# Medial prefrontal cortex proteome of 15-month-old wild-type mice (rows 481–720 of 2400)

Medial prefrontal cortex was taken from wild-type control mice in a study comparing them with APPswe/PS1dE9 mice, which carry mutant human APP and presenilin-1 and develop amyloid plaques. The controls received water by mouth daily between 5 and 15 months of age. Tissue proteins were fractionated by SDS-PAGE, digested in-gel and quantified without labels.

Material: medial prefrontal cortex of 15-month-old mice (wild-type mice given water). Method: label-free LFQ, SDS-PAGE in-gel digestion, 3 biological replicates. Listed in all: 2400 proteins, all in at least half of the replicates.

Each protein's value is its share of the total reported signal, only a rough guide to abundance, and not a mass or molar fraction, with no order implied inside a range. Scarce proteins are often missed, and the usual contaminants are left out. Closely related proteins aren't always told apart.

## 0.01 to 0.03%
• Abr, Active breakpoint cluster region-related protein [Q5SSL4]
• Acot13, Acyl-coenzyme A thioesterase 13 [Q9CQR4]
• Acsl6, Long-chain-fatty-acid--CoA ligase [Q5ICG5]
• Actc1/Acta1, Actin, alpha cardiac muscle 1 [P68033]
• Actr1a, Alpha-centractin [P61164]
• Afdn, Afadin [Q9QZQ1]
• Ak3, GTP:AMP phosphotransferase AK3, mitochondrial [Q9WTP7]
• Ak4, Adenylate kinase 4, mitochondrial [Q9WUR9]
• Akr1a1, Aldo-keto reductase family 1 member A1 [Q9JII6]
• Akr1b1, Aldo-keto reductase family 1 member B1 [P45376]
• Alcam, CD166 antigen [Q61490]
• Anp32a, Acidic leucine-rich nuclear phosphoprotein 32 family member A [O35381]
• Anxa6, Annexin A6 [P14824]
• Apoe, Apolipoprotein E [P08226]
• Apoo, MICOS complex subunit Mic26 [Q9DCZ4]
• Atcay, Caytaxin [Q8BHE3]
• Atp5me, ATP synthase F(0) complex subunit e, mitochondrial [Q06185]
• Atp5mg, ATP synthase F(0) complex subunit g, mitochondrial [Q9CPQ8]
• Atp6v1g2, V-type proton ATPase subunit G 2 [Q9WTT4]
• Bdh1, D-beta-hydroxybutyrate dehydrogenase, mitochondrial [Q80XN0]
• Bphl, Serine hydrolase BPHL [Q8R164]
• Cacng8, Voltage-dependent calcium channel gamma-8 subunit [Q8VHW2]
• Cacybp, Calcyclin-binding protein [Q9CXW3]
• Cadm1, Cell adhesion molecule 1 [Q8R5M8]
• Cadm3, Cell adhesion molecule 3 [Q99N28]
• Calb1, Calbindin [P12658]
• Caskin1, Caskin1 protein [B7ZNJ3]
• Cd47, Leukocyte surface antigen CD47 [Q61735]
• Cdc42bpb, Serine/threonine-protein kinase MRCK beta [Q7TT50]
• Cdh2, Cadherin-2 [P15116]
• Cdk5, Cyclin-dependent kinase 5 [P49615]
• Cds2, Phosphatidate cytidylyltransferase 2 [Q99L43]
• Cfl2, Cofilin-2 [P45591]
• Chl1, Neural cell adhesion molecule L1-like protein [P70232]
• Ckap5, Cytoskeleton-associated protein 5 [A2AGT5]
• Cldn11, Claudin-11 [Q60771]
• Clta, Clathrin light chain A [O08585]
• Cltb, Clathrin light chain B [Q6IRU5]
• Cndp2, Cytosolic non-specific dipeptidase [Q9D1A2]
• Cotl1, Coactosin-like protein [Q9CQI6]
• Cox6b1, Cytochrome c oxidase subunit 6B1 [P56391]
• Cox7a2, Cytochrome c oxidase subunit 7A2, mitochondrial [P48771]
• Cpne6, Copine-6 [Q9Z140]
• Cse1l, Exportin-2 [Q9ERK4]
• Ctnna2, Catenin alpha-2 [Q61301]
• Ctnnd2, Catenin delta-2 [O35927]
• Cttn, Src substrate cortactin [Q60598]
• Cyb5b, Cytochrome b5 type B [Q9CQX2]
• Cyb5r3, NADH-cytochrome b5 reductase 3 [Q9DCN2]
• Cycs, Cytochrome c, somatic [P62897]
• Cyrib, CYFIP-related Rac1 interactor B [Q921M7]
• Dars1, Aspartate--tRNA ligase, cytoplasmic [Q922B2]
• Dclk1, Serine/threonine-protein kinase DCLK1 [Q9JLM8]
• Dctn2, Dynactin subunit 2 [Q99KJ8]
• Ddx39b/Ddx39a, Spliceosome RNA helicase Ddx39b [Q9Z1N5]
• Ddx5, Probable ATP-dependent RNA helicase DDX5 [Q61656]
• Dlst, Dihydrolipoyllysine-residue succinyltransferase component of 2-oxoglutarate dehydrogenase complex, mitochondrial [Q9D2G2]
• Dnm3, Dynamin-3 [Q8BZ98]
• Dpp3, Dipeptidyl peptidase 3 [Q99KK7]
• Dynll2, Dynein light chain 2, cytoplasmic [Q9D0M5]
• Echs1, Enoyl-CoA hydratase, mitochondrial [Q8BH95]
• Eea1, Early endosome antigen 1 [Q8BL66]
• Eif3a, Eukaryotic translation initiation factor 3 subunit A [P23116]
• Eif4h, Eukaryotic translation initiation factor 4H [Q9WUK2]
• Epn1, Epsin-1 [Q80VP1]
• Eprs1, Bifunctional glutamate/proline--tRNA ligase [Q8CGC7]
• Esd, S-formylglutathione hydrolase [Q9R0P3]
• Etfb, Electron transfer flavoprotein subunit beta [Q9DCW4]
• Farp1, FERM, ARHGEF and pleckstrin domain-containing protein 1 [F8VPU2]
• Flot1, Flotillin-1 [O08917]
• Flot2, Flotillin-2 [Q60634]
• Fxyd6, FXYD domain-containing ion transport regulator 6 [Q9D164]
• Gad2, Glutamate decarboxylase 2 [P48320]
• Ganab, Neutral alpha-glucosidase AB [Q8BHN3]
• Gap43, Neuromodulin [P06837]
• Ggt7, Glutathione hydrolase 7 [Q99JP7]
• Gja1, Gap junction alpha-1 protein [P23242]
• Gmfb, Glia maturation factor beta [Q9CQI3]
• Gnaz, Guanine nucleotide-binding protein G(z) subunit alpha [O70443]
• Gnb5, Guanine nucleotide-binding protein subunit beta-5 [P62881]
• Gng2, Guanine nucleotide-binding protein G(I)/G(S)/G(O) subunit gamma-2 [P63213]
• Gpd1, Glycerol-3-phosphate dehydrogenase [NAD(+)], cytoplasmic [P13707]
• Gphn, Gephyrin [Q8BUV3]
• Grin1, Glutamate receptor ionotropic, NMDA 1 [P35438]
• Grin2b, Glutamate receptor ionotropic, NMDA 2B [Q01097]
• Gsk3b, Glycogen synthase kinase-3 beta [Q9WV60]
• Hadha, Trifunctional enzyme subunit alpha, mitochondrial [Q8BMS1]
• Hagh, Hydroxyacylglutathione hydrolase, mitochondrial [Q99KB8]
• Hdhd2, Haloacid dehalogenase-like hydrolase domain-containing protein 2 [Q3UGR5]
• Hmgb1, High mobility group protein B1 [P63158]
• Hnrnpa1, Heterogeneous nuclear ribonucleoprotein A1 [P49312]
• Hnrnpd, Heterogeneous nuclear ribonucleoprotein D0 [Q60668]
• Hnrnph1, Heterogeneous nuclear ribonucleoprotein H [O35737]
• Homer1, Homer protein homolog 1 [Q9Z2Y3]
• Hpcal4, Hippocalcin-like protein 4 [Q8BGZ1]
• Hprt1, Hypoxanthine-guanine phosphoribosyltransferase [P00493]
• Hras, GTPase HRas [Q61411]
• Hsd17b10, 3-hydroxyacyl-CoA dehydrogenase type-2 [O08756]
• Hspa4l, Heat shock 70 kDa protein 4L [P48722]
• Hspg2, Basement membrane-specific heparan sulfate proteoglycan core protein [B1B0C7]
• Htt, Huntingtin [P42859]
• Iars2, Isoleucine--tRNA ligase, mitochondrial [Q8BIJ6]
• Idh1, Isocitrate dehydrogenase [NADP] cytoplasmic [O88844]
• Idh2, Isocitrate dehydrogenase [NADP], mitochondrial [P54071]
• Impa1, Inositol monophosphatase 1 [O55023]
• Ipo7, Importin-7 [Q9EPL8]
• Iqsec1, IQ motif and Sec7 domain 1 [E9PUA3]
• Itpka, Inositol-trisphosphate 3-kinase A [Q8R071]
• Itsn1, Intersectin-1 [Q9Z0R4]
• Kif1a, Kinesin-like protein [Q6TA13]
• Kif5c, Kinesin heavy chain isoform 5C [P28738]
• Letm1, Mitochondrial proton/calcium exchanger protein [Q9Z2I0]
• Lgalsl, Galectin-related protein [Q8VED9]
• Lin7a, Protein lin-7 homolog A [Q8JZS0]
• Lmna, Prelamin-A/C [P48678]
• Lonp1, Lon protease homolog, mitochondrial [Q8CGK3]
• Madd, MAP kinase-activating death domain protein [Q80U28]
• Mal2, Protein MAL2 [Q8BI08]
• Me3, NADP-dependent malic enzyme, mitochondrial [Q8BMF3]
• Mgst3, Glutathione S-transferase 3, mitochondrial [Q9CPU4]
• Mpc2, Mitochondrial pyruvate carrier 2 [Q9D023]
• Mtnd4, NADH-ubiquinone oxidoreductase chain 4 [P03911]
• Myl6, Myosin light polypeptide 6 [Q60605]
• Napa, Alpha-soluble NSF attachment protein [Q9DB05]
• Napg, Gamma-soluble NSF attachment protein [Q9CWZ7]
• Ndufa11, NADH dehydrogenase [ubiquinone] 1 alpha subcomplex subunit 11 [Q9D8B4]
• Ndufa12, NADH dehydrogenase [ubiquinone] 1 alpha subcomplex subunit 12 [Q7TMF3]
• Ndufa6, NADH dehydrogenase [ubiquinone] 1 alpha subcomplex subunit 6 [Q9CQZ5]
• Ndufb10, NADH dehydrogenase [ubiquinone] 1 beta subcomplex subunit 10 [Q9DCS9]
• Ndufb7, NADH dehydrogenase [ubiquinone] 1 beta subcomplex subunit 7 [Q9CR61]
• Ndufb8, NADH dehydrogenase [ubiquinone] 1 beta subcomplex subunit 8, mitochondrial [Q9D6J5]
• Ndufb9, NADH dehydrogenase [ubiquinone] 1 beta subcomplex subunit 9 [Q9CQJ8]
• Ndufc2, NADH dehydrogenase [ubiquinone] 1 subunit C2 [Q9CQ54]
• Nefl, Neurofilament light polypeptide [P08551]
• Nipsnap2, Protein NipSnap homolog 2 [O55126]
• Nnt, NAD(P) transhydrogenase, mitochondrial [Q61941]
• Nrgn, Neurogranin [P60761]
• Nrxn1, Neurexin-1 [Q9CS84]
• Nrxn3, Neurexin-3 [Q6P9K9]
• Nt5c, 5'(3')-deoxyribonucleotidase, cytosolic type [Q9JM14]
• Ntrk2, BDNF/NT-3 growth factors receptor [P15209]
• Obscn, Obscurin [A2AAJ9]
• Ogt, UDP-N-acetylglucosamine--peptide N-acetylglucosaminyltransferase 110 kDa subunit [Q8CGY8]
• Ola1, Obg-like ATPase 1 [Q9CZ30]
• Omg, Oligodendrocyte-myelin glycoprotein [Q63912]
• Pabpc1, Polyadenylate-binding protein 1 [P29341]
• Pacs1, Phosphofurin acidic cluster sorting protein 1 [Q8K212]
• Pafah1b1, Platelet-activating factor acetylhydrolase IB subunit beta [P63005]
• Park7, Parkinson disease protein 7 homolog [Q99LX0]
• Pcbp1, Poly(rC)-binding protein 1 [P60335]
• Pcmt1, Protein-L-isoaspartate(D-aspartate) O-methyltransferase [P23506]
• Pea15, Astrocytic phosphoprotein PEA-15 [Q62048]
• Pgls, 6-phosphogluconolactonase [Q9CQ60]
• Phgdh, D-3-phosphoglycerate dehydrogenase [Q61753]
• Phyhipl, Phytanoyl-CoA hydroxylase-interacting protein-like [Q8BGT8]
• Pip5k1c, Phosphatidylinositol 4-phosphate 5-kinase type-1 gamma [O70161]
• Pls3, Plastin-3 [Q99K51]
• Plxna1, Plexin-A1 [P70206]
• Ppa1, Inorganic pyrophosphatase [Q9D819]
• Ppib, Peptidyl-prolyl cis-trans isomerase B [P24369]
• Ppm1e, Protein phosphatase 1E [Q80TL0]
• Ppme1, Protein phosphatase methylesterase 1 [Q8BVQ5]
• Ppp1r7, Protein phosphatase 1 regulatory subunit 7 [Q3UM45]
• Ppp1r9a, Neurabin-1 [Q7TN74]
• Ppp1r9b, Neurabin-2 [Q6R891]
• Ppp3cb, Serine/threonine-protein phosphatase 2B catalytic subunit beta isoform [P48453]
• Prdx3, Thioredoxin-dependent peroxide reductase, mitochondrial [P20108]
• Prkar2a, cAMP-dependent protein kinase type II-alpha regulatory subunit [P12367]
• Prkce, Protein kinase C epsilon type [P16054]
• Psma1, Proteasome subunit alpha type-1 [Q9R1P4]
• Psma2, Proteasome subunit alpha type-2 [P49722]
• Psma6, Proteasome subunit alpha type-6 [Q9QUM9]
• Psma7, Proteasome subunit alpha type-7 [Q9Z2U0]
• Psmb1, Proteasome subunit beta type-1 [O09061]
• Psmb5, Proteasome subunit beta type-5 [O55234]
• Psmd1, 26S proteasome non-ATPase regulatory subunit 1 [Q3TXS7]
• Psmd2, 26S proteasome non-ATPase regulatory subunit 2 [Q8VDM4]
• Ptges3, Prostaglandin E synthase 3 [Q9R0Q7]
• Ptpa, Serine/threonine-protein phosphatase 2A activator [P58389]
• Pzp, Pregnancy zone protein [Q61838]
• Qdpr, Dihydropteridine reductase [Q8BVI4]
• Rab3c, Ras-related protein Rab-3C [P62823]
• Rab5a, Ras-related protein Rab-5A [Q9CQD1]
• Rack1, Small ribosomal subunit protein RACK1 [P68040]
• Rala, Ras-related protein Ral-A [P63321]
• Rap1b, Ras-related protein Rap-1b [Q99JI6]
• Rap2b, Ras-related protein Rap-2b [P61226]
• Rapgef2, Rap guanine nucleotide exchange factor 2 [Q8CHG7]
• Reep5, Receptor expression-enhancing protein [Q9CQG4]
• Rhob, Rho-related GTP-binding protein RhoB [P62746]
• Rph3a, Rabphilin-3A [P47708]
• Rpl12, Large ribosomal subunit protein uL11 [P35979]
• Rpl3, Large ribosomal subunit protein uL3 [P27659]
• Rpl4, Large ribosomal subunit protein uL4 [Q9D8E6]
• Rpl7, Large ribosomal subunit protein uL30 [P14148]
• Rps10, Small ribosomal subunit protein eS10 [P63325]
• Rps11, Small ribosomal subunit protein uS17 [P62281]
• Rps13, Small ribosomal subunit protein uS15 [P62301]
• Rps16, Small ribosomal subunit protein uS9 [P14131]
• Rps18, Small ribosomal subunit protein uS13 [P62270]
• Rps19, Small ribosomal subunit protein eS19 [Q9CZX8]
• Rps2, Small ribosomal subunit protein uS5 [P25444]
• Rps20, Small ribosomal subunit protein uS10 [P60867]
• Rps3, Small ribosomal subunit protein uS3 [P62908]
• Rps3a, Small ribosomal subunit protein eS1 [P97351]
• Rps4x, Small ribosomal subunit protein eS4 [P62702]
• Rps7, Small ribosomal subunit protein eS7 [P62082]
• Rpsa, Small ribosomal subunit protein uS2 [P14206]
• Samm50, Sorting and assembly machinery component 50 homolog [Q8BGH2]
• Scamp1, Secretory carrier-associated membrane protein 1 [Q8K021]
• Scamp5, Secretory carrier-associated membrane protein 5 [Q9JKD3]
• Scrn1, Secernin-1 [Q9CZC8]
• Sdhc, Succinate dehydrogenase cytochrome b560 subunit, mitochondrial [Q9CZB0]
• Sec31a, Protein transport protein Sec31A [Q3UPL0]
• Sfpq, Splicing factor, proline- and glutamine-rich [Q8VIJ6]
• Sfxn1, Sideroflexin-1 [Q99JR1]
• Shank1, SH3 and multiple ankyrin repeat domains protein 1 [D3YZU1]
• Shank3, SH3 and multiple ankyrin repeat domains protein 3 [Q4ACU6]
• Slc32a1, Vesicular inhibitory amino acid transporter [O35633]
• Slc6a11, Sodium- and chloride-dependent GABA transporter 3 [P31650]
• Slc6a17, Sodium-dependent neutral amino acid transporter SLC6A17 [Q8BJI1]
• Snx12, Sorting nexin-12 [O70493]
• Spr, Sepiapterin reductase [Q64105]
• Sptb, Spectrin beta chain, erythrocytic [P15508]
• Srr, Serine racemase [Q9QZX7]
• Stxbp5, Syntaxin-binding protein 5 [Q8K400]
• Taldo1, Transaldolase [Q93092]
• Tf, Serotransferrin [Q921I1]
• Tln1, Talin-1 [P26039]
• Tmod2, Tropomodulin-2 [Q9JKK7]
• Tom1l2, TOM1-like protein 2 [Q5SRX1]
• Trio, Triple functional domain protein [Q0KL02]
• Ttyh1, Protein tweety homolog 1 [Q9D3A9]
• Ube2d2/Ube2d3, Ubiquitin-conjugating enzyme E2 D2 [P62838]
• Ube2o, (E3-independent) E2 ubiquitin-conjugating enzyme UBE2O [Q6ZPJ3]
• Ubr4, E3 ubiquitin-protein ligase UBR4 [A2AN08]
• Unc13a, Protein unc-13 homolog A [Q4KUS2]
• Uqcrq, Cytochrome b-c1 complex subunit 8 [Q9CQ69]
• Usp7, Ubiquitin carboxyl-terminal hydrolase 7 [Q6A4J8]
• Wasf1, Actin-binding protein WASF1 [Q8R5H6]